At1g80180 MAPK kinase substrate protein At1g80180, Arabidopsis thaliana

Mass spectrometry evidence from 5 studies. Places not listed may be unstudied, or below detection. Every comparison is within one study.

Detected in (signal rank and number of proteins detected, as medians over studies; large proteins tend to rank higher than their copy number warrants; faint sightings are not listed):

whole plant [#2900 of 10000 (1 study)]
seedling [#2500 of 5400 (2 studies, 2200 to 2900)]

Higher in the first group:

Arabidopsis thaliana Col-0 plants | carbon starvation vs control with carbon | 4.2-fold (n=4)
Arabidopsis thaliana plants | carbon starvation vs control with carbon, in atg5 knockout | 3.1-fold (n=4)
Arabidopsis thaliana plants | carbon starvation vs control with carbon, in atg7 knockout | 3.6-fold (n=4)

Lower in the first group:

8-day-old dark-grown seedlings of Arabidopsis thaliana | lon1-1 mutant vs wild type Col-0 | 4-fold (n=3)
Arabidopsis thaliana Col-0 plants | nitrogen starvation vs control with nitrogen | quantified only in control (n=4)
Arabidopsis thaliana plants | nitrogen starvation vs control with nitrogen, in atg5 knockout | quantified only in atg5 control (n=4)

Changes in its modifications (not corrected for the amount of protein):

S98 and/or S105 phosphorylation (Q9SSC1): Arabidopsis thaliana suspension cell cultures | phosphate vs phosphate-starved | 2.8-fold lower (n=4)